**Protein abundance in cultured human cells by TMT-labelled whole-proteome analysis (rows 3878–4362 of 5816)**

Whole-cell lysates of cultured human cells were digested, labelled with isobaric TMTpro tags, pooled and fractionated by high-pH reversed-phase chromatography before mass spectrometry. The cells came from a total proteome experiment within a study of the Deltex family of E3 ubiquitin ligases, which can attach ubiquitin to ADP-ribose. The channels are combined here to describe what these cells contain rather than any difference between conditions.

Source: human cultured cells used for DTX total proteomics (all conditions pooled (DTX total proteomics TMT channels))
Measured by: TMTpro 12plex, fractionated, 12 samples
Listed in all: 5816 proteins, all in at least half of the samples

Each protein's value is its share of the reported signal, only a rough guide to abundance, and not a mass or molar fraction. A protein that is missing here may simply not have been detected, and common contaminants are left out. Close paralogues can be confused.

3878. ASCC2: 30 ppm
3879. TADA3: 30 ppm
3880. MED29: 30 ppm
3881. MCRIP2: 30 ppm
3882. MRPL30: 30 ppm
3883. NFKBIB: 30 ppm
3884. RPS29: 30 ppm
3885. CDC16: 30 ppm
3886. KDM5A: 30 ppm
3887. EPB41L5: 30 ppm
3888. PARP2: 30 ppm
3889. FBXO21: 30 ppm
3890. FRYL: 30 ppm
3891. AUH: 30 ppm
3892. SEPHS2: 30 ppm
3893. TIPIN: 30 ppm
3894. CUTC: 30 ppm
3895. CCNH: 30 ppm
3896. APH1A: 30 ppm
3897. LRSAM1: 29 ppm
3898. VPS26B: 29 ppm
3899. INTS12: 29 ppm
3900. UNC119B: 29 ppm
3901. PRKAA1: 29 ppm
3902. RP2: 29 ppm
3903. KLRG2: 29 ppm
3904. RTTN: 29 ppm
3905. ARHGAP21: 29 ppm
3906. PCBD1: 29 ppm
3907. PRKAR2B: 29 ppm
3908. SLC27A2: 29 ppm
3909. TMEM106B: 29 ppm
3910. RAB3D: 29 ppm
3911. GCA: 29 ppm
3912. CBL: 29 ppm
3913. TIMM21: 29 ppm
3914. FSD1: 29 ppm
3915. PCDH9: 29 ppm
3916. ARL1: 29 ppm
3917. CBLL1: 29 ppm
3918. CLEC16A: 29 ppm
3919. ARID3A: 29 ppm
3920. PPIP5K2: 29 ppm
3921. SF3B5: 29 ppm
3922. ACAP2: 29 ppm
3923. ANKZF1: 29 ppm
3924. TBK1: 29 ppm
3925. RANGRF: 29 ppm
3926. USP11: 29 ppm
3927. ABRACL: 28 ppm
3928. BACC1: 28 ppm
3929. CNOT10: 28 ppm
3930. RBM24/RBM38: 28 ppm
3931. SHQ1: 28 ppm
3932. SAMD1: 28 ppm
3933. AP1S1: 28 ppm
3934. PPP4R2: 28 ppm
3935. NSMCE4A: 28 ppm
3936. LYRM2: 28 ppm
3937. ACP2: 28 ppm
3938. BRD1: 28 ppm
3939. GSTM2: 28 ppm
3940. NEU1: 28 ppm
3941. CDCA5: 28 ppm
3942. ANAPC2: 28 ppm
3943. ATF7: 28 ppm
3944. GPR107: 28 ppm
3945. PARD3: 28 ppm
3946. YOD1: 28 ppm
3947. TBC1D9B: 28 ppm
3948. DROSHA: 28 ppm
3949. BCAP29: 28 ppm
3950. QTRT1: 28 ppm
3951. APC: 28 ppm
3952. C1orf198: 28 ppm
3953. TOP3B: 28 ppm
3954. ELMOD2: 28 ppm
3955. AGPAT1: 28 ppm
3956. ENGASE: 28 ppm
3957. FOXRED1: 28 ppm
3958. ZNF800: 28 ppm
3959. CAMK1: 28 ppm
3960. RRAGA/RRAGB: 28 ppm
3961. GGH: 28 ppm
3962. RNF138: 28 ppm
3963. SELENOF: 28 ppm
3964. CD276: 28 ppm
3965. TOR1A: 28 ppm
3966. PARS2: 28 ppm
3967. VKORC1: 28 ppm
3968. WRAP53: 27 ppm
3969. JAM3: 27 ppm
3970. LYN: 27 ppm
3971. STAT5B/STAT5A: 27 ppm
3972. IFT56: 27 ppm
3973. MED12: 27 ppm
3974. RBMX2: 27 ppm
3975. RFX1: 27 ppm
3976. WDR45B: 27 ppm
3977. TTC5: 27 ppm
3978. CCDC85C: 27 ppm
3979. CDCA3: 27 ppm
3980. VPS16: 27 ppm
3981. UBE2B: 27 ppm
3982. LENG1: 27 ppm
3983. MAP7D2: 27 ppm
3984. LANCL1: 27 ppm
3985. TMEM165: 27 ppm
3986. CRCP: 27 ppm
3987. WDR54: 27 ppm
3988. POGLUT3: 27 ppm
3989. LYRM4: 27 ppm
3990. GPRASP2: 27 ppm
3991. DMD: 27 ppm
3992. SRSF8: 27 ppm
3993. BRD7: 27 ppm
3994. MINPP1: 27 ppm
3995. SEL1L: 27 ppm
3996. SOS1: 27 ppm
3997. CLCN7: 27 ppm
3998. SDHC: 27 ppm
3999. CDK7: 27 ppm
4000. AKAP13: 27 ppm
4001. CDK13: 27 ppm
4002. RALBP1: 27 ppm
4003. ECE1: 27 ppm
4004. CD63: 27 ppm
4005. OBSL1: 27 ppm
4006. YEATS2: 27 ppm
4007. CHRAC1: 27 ppm
4008. RGS10: 27 ppm
4009. MSTO1: 27 ppm
4010. FAM76A: 27 ppm
4011. TONSL: 27 ppm
4012. USP28: 27 ppm
4013. COMMD8: 27 ppm
4014. UCKL1: 27 ppm
4015. BCKDK: 27 ppm
4016. SPIN1: 27 ppm
4017. SIK2: 26 ppm
4018. THEM6: 26 ppm
4019. FAHD1: 26 ppm
4020. CASP3: 26 ppm
4021. ACTR5: 26 ppm
4022. PEX5: 26 ppm
4023. PARD6B: 26 ppm
4024. DCK: 26 ppm
4025. MIEF1: 26 ppm
4026. SDC2: 26 ppm
4027. CARS2: 26 ppm
4028. FBXO11: 26 ppm
4029. CAAP1: 26 ppm
4030. PHF14: 26 ppm
4031. STK39: 26 ppm
4032. WASHC4: 26 ppm
4033. INTS5: 26 ppm
4034. NAA30: 26 ppm
4035. STX3: 26 ppm
4036. DDX11L8: 26 ppm
4037. TWNK: 26 ppm
4038. WIPF2: 26 ppm
4039. CRIPT: 26 ppm
4040. WLS: 26 ppm
4041. GDPGP1: 26 ppm
4042. TRAPPC6B: 26 ppm
4043. COMMD4: 26 ppm
4044. MTIF3: 26 ppm
4045. RAD54L2: 26 ppm
4046. FOCAD: 26 ppm
4047. PPCS: 26 ppm
4048. PIGK: 26 ppm
4049. ALAD: 26 ppm
4050. LAGE3: 26 ppm
4051. NDUFA13: 26 ppm
4052. INTS2: 26 ppm
4053. CCDC71L: 26 ppm
4054. PRKAB1: 26 ppm
4055. ANKRD52: 26 ppm
4056. RAB12: 26 ppm
4057. RNF5: 26 ppm
4058. PIK3C2A: 26 ppm
4059. GPAA1: 26 ppm
4060. USE1: 26 ppm
4061. TNRC6B: 26 ppm
4062. CTSC: 26 ppm
4063. DUSP12: 25 ppm
4064. ATF3: 25 ppm
4065. ARLN: 25 ppm
4066. TAX1BP3: 25 ppm
4067. PIK3R4: 25 ppm
4068. UFC1: 25 ppm
4069. ZNG1B/ZNG1E/ZNG1C/…: 25 ppm
4070. ING5: 25 ppm
4071. ANKRD46: 25 ppm
4072. MAGED4: 25 ppm
4073. BTBD1: 25 ppm
4074. TAF9B: 25 ppm
4075. AHNAK2: 25 ppm
4076. C1orf50: 25 ppm
4077. TRNT1: 25 ppm
4078. SPINDOC: 25 ppm
4079. TLE1: 25 ppm
4080. SLC33A1: 25 ppm
4081. MAP2K4: 25 ppm
4082. PDPR: 25 ppm
4083. USF2: 25 ppm
4084. FYCO1: 25 ppm
4085. BLOC1S2: 25 ppm
4086. TAX1BP1: 25 ppm
4087. TOR1B: 25 ppm
4088. SLC30A7: 25 ppm
4089. ANAPC10: 25 ppm
4090. ZBTB14: 25 ppm
4091. BLVRB: 25 ppm
4092. MRPL42: 25 ppm
4093. SMARCAL1: 25 ppm
4094. C15orf39: 25 ppm
4095. CASP2: 25 ppm
4096. SLC25A15: 25 ppm
4097. MBIP: 25 ppm
4098. CCNB2: 25 ppm
4099. C5orf24: 25 ppm
4100. TAF10: 25 ppm
4101. TMEM179B: 25 ppm
4102. FAM91A1: 25 ppm
4103. PARG: 25 ppm
4104. PDPK1/PDPK2P: 25 ppm
4105. RASAL2: 25 ppm
4106. RSRC1: 25 ppm
4107. UBIAD1: 24 ppm
4108. FRA10AC1: 24 ppm
4109. AKT1: 24 ppm
4110. BCL10: 24 ppm
4111. PHC2: 24 ppm
4112. MYO19: 24 ppm
4113. COX11: 24 ppm
4114. SREBF2: 24 ppm
4115. MTA3: 24 ppm
4116. TMEM259: 24 ppm
4117. SAC3D1: 24 ppm
4118. ZNF143: 24 ppm
4119. CLGN: 24 ppm
4120. GLRX5: 24 ppm
4121. RTN4IP1: 24 ppm
4122. SELENOH: 24 ppm
4123. ID3: 24 ppm
4124. ZKSCAN8: 24 ppm
4125. DOLPP1: 24 ppm
4126. ALKBH3: 24 ppm
4127. ARAP1: 24 ppm
4128. FAH: 24 ppm
4129. MALSU1: 24 ppm
4130. MOB4: 24 ppm
4131. PHKB: 24 ppm
4132. KIFAP3: 24 ppm
4133. HOXD13: 24 ppm
4134. GNB4: 24 ppm
4135. SENP3: 24 ppm
4136. SUMO3: 24 ppm
4137. PIPSL: 24 ppm
4138. UBQLN1: 24 ppm
4139. BABAM1: 24 ppm
4140. BCL2L12: 24 ppm
4141. UBE2J2: 24 ppm
4142. TAF5: 24 ppm
4143. EIF2AK4: 24 ppm
4144. NRAS: 24 ppm
4145. CENPU: 24 ppm
4146. PDE4DIP: 24 ppm
4147. SMPDL3B: 24 ppm
4148. EHBP1: 24 ppm
4149. RABEPK: 24 ppm
4150. NUDT12: 24 ppm
4151. ARG2: 23 ppm
4152. PUM2: 23 ppm
4153. RBM45: 23 ppm
4154. MBOAT7: 23 ppm
4155. ALKBH7: 23 ppm
4156. TTC14: 23 ppm
4157. DGKH: 23 ppm
4158. TOP3A: 23 ppm
4159. DDAH2: 23 ppm
4160. DPAGT1: 23 ppm
4161. TESC: 23 ppm
4162. GSE1: 23 ppm
4163. SMG6: 23 ppm
4164. LAMP1: 23 ppm
4165. ASPM: 23 ppm
4166. RELCH: 23 ppm
4167. KCMF1: 23 ppm
4168. MITD1: 23 ppm
4169. CROCC: 23 ppm
4170. SLC20A1: 23 ppm
4171. NUDT4/NUDT4B: 23 ppm
4172. MRPS33: 23 ppm
4173. KHDRBS3: 23 ppm
4174. HS1BP3: 23 ppm
4175. ARID1B: 23 ppm
4176. SNX8: 23 ppm
4177. KDM5C: 23 ppm
4178. ZNHIT2: 23 ppm
4179. ZFHX4: 23 ppm
4180. OXCT1: 23 ppm
4181. GMPPA: 23 ppm
4182. UAP1L1: 23 ppm
4183. CPNE8: 23 ppm
4184. PIGU: 23 ppm
4185. PPP2R5E: 23 ppm
4186. TRNAU1AP: 23 ppm
4187. FEM1B: 23 ppm
4188. AGAP3: 23 ppm
4189. HAUS8: 23 ppm
4190. SPNS1: 23 ppm
4191. MIS18BP1: 23 ppm
4192. PPP2R5A: 23 ppm
4193. TMEM126B: 23 ppm
4194. GGCX: 23 ppm
4195. IQCB1: 22 ppm
4196. RPL36AL: 22 ppm
4197. TMEM223: 22 ppm
4198. CMC1: 22 ppm
4199. MIEN1: 22 ppm
4200. POLB: 22 ppm
4201. ZZZ3: 22 ppm
4202. NFATC2IP: 22 ppm
4203. PODXL2: 22 ppm
4204. CLCN3: 22 ppm
4205. DLG3: 22 ppm
4206. PALS1: 22 ppm
4207. RAB39A: 22 ppm
4208. CISD1: 22 ppm
4209. SLC16A10: 22 ppm
4210. ZNF282: 22 ppm
4211. FPGS: 22 ppm
4212. VMA12: 22 ppm
4213. KDM1B: 22 ppm
4214. FOXRED2: 22 ppm
4215. ATP5MJ: 22 ppm
4216. VIPAS39: 22 ppm
4217. INIP: 22 ppm
4218. TOM1: 22 ppm
4219. ZNHIT1: 22 ppm
4220. ORC1: 22 ppm
4221. PCNT: 22 ppm
4222. PPP6R1: 22 ppm
4223. NDFIP1: 22 ppm
4224. EN2: 22 ppm
4225. XRCC3: 22 ppm
4226. POLR2I: 22 ppm
4227. GORASP1: 22 ppm
4228. B2M: 22 ppm
4229. RNASEH1: 22 ppm
4230. STK38: 22 ppm
4231. KLC4: 22 ppm
4232. SYVN1: 22 ppm
4233. PURB: 22 ppm
4234. ELF2: 22 ppm
4235. GPATCH11: 22 ppm
4236. PTK2: 22 ppm
4237. ICMT: 22 ppm
4238. RETSAT: 22 ppm
4239. TRIM32: 22 ppm
4240. SLITRK5: 22 ppm
4241. MORC3: 22 ppm
4242. FADS1: 21 ppm
4243. FAM169A: 21 ppm
4244. WDR73: 21 ppm
4245. RAD51C: 21 ppm
4246. TPGS2: 21 ppm
4247. KCTD10: 21 ppm
4248. UBN2: 21 ppm
4249. ENPP4: 21 ppm
4250. PATZ1: 21 ppm
4251. HAUS4: 21 ppm
4252. EXOC6: 21 ppm
4253. HTRA2: 21 ppm
4254. BRWD1: 21 ppm
4255. BBX: 21 ppm
4256. C1D: 21 ppm
4257. NGRN: 21 ppm
4258. TDP1: 21 ppm
4259. FBXO3: 21 ppm
4260. TMEM97: 21 ppm
4261. VPS11: 21 ppm
4262. ARL15: 21 ppm
4263. KANSL3: 21 ppm
4264. SAP30: 21 ppm
4265. PPFIBP1: 21 ppm
4266. RPUSD3: 21 ppm
4267. HEATR5B: 21 ppm
4268. UQCC3: 21 ppm
4269. BORCS6: 21 ppm
4270. GGPS1: 21 ppm
4271. DNA2: 21 ppm
4272. CCDC9: 21 ppm
4273. KIAA2013: 21 ppm
4274. RRN3/RRN3P2: 21 ppm
4275. TUBGCP3: 21 ppm
4276. ZNF639: 21 ppm
4277. RBM15B: 21 ppm
4278. METTL15: 21 ppm
4279. KIF1C: 21 ppm
4280. BOLA1: 21 ppm
4281. FAM241A: 21 ppm
4282. MRPL33: 21 ppm
4283. ODR4: 21 ppm
4284. YIF1A: 21 ppm
4285. ASB3: 21 ppm
4286. DAGLB: 21 ppm
4287. RANBP6: 21 ppm
4288. GOSR2: 21 ppm
4289. HINT3: 21 ppm
4290. LIPA: 21 ppm
4291. PCYT2: 21 ppm
4292. INTS8: 21 ppm
4293. GOLGA7: 21 ppm
4294. RPS6KB1: 21 ppm
4295. THTPA: 21 ppm
4296. NFXL1: 21 ppm
4297. THAP11: 21 ppm
4298. ATF4: 20 ppm
4299. CDR2: 20 ppm
4300. SEC14L1: 20 ppm
4301. C1orf52: 20 ppm
4302. PDE6D: 20 ppm
4303. MARCHF7: 20 ppm
4304. FAM133B/FAM133A: 20 ppm
4305. PRKRIP1: 20 ppm
4306. FKBP7: 20 ppm
4307. PHF23: 20 ppm
4308. FIGNL1: 20 ppm
4309. CCDC138: 20 ppm
4310. SECISBP2: 20 ppm
4311. SETX: 20 ppm
4312. LAMP2: 20 ppm
4313. STXBP1: 20 ppm
4314. CHURC1: 20 ppm
4315. VPS50: 20 ppm
4316. MFSD1: 20 ppm
4317. LETMD1: 20 ppm
4318. CBX4: 20 ppm
4319. TM9SF1: 20 ppm
4320. TMT1B: 20 ppm
4321. COQ3: 20 ppm
4322. GTF2E2: 20 ppm
4323. NCOR2: 20 ppm
4324. ARHGAP8: 20 ppm
4325. SP3: 20 ppm
4326. TSC22D3: 20 ppm
4327. MIER1: 20 ppm
4328. FCF1: 20 ppm
4329. PHLDB1: 20 ppm
4330. ARHGAP35: 20 ppm
4331. CPS1: 20 ppm
4332. B3GAT3: 20 ppm
4333. GPR89B/GPR89A: 20 ppm
4334. ALG9: 20 ppm
4335. ERI3: 20 ppm
4336. TMEM245: 20 ppm
4337. KDM4A: 20 ppm
4338. CHD2: 20 ppm
4339. SLC30A1: 20 ppm
4340. SUV39H1: 20 ppm
4341. ZCCHC12: 20 ppm
4342. OXSM: 20 ppm
4343. CENPC: 20 ppm
4344. HSF1: 20 ppm
4345. RBM4B: 20 ppm
4346. RFWD3: 19 ppm
4347. RP9: 19 ppm
4348. CABIN1: 19 ppm
4349. INTS10: 19 ppm
4350. OTUD6B: 19 ppm
4351. SIRT2: 19 ppm
4352. FMC1: 19 ppm
4353. ARHGEF12: 19 ppm
4354. ZNF609: 19 ppm
4355. ALDH4A1: 19 ppm
4356. SPRYD7: 19 ppm
4357. NR2C2AP: 19 ppm
4358. HASPIN: 19 ppm
4359. JPH1: 19 ppm
4360. NPM3: 19 ppm
4361. AAK1: 19 ppm
4362. KNSTRN: 19 ppm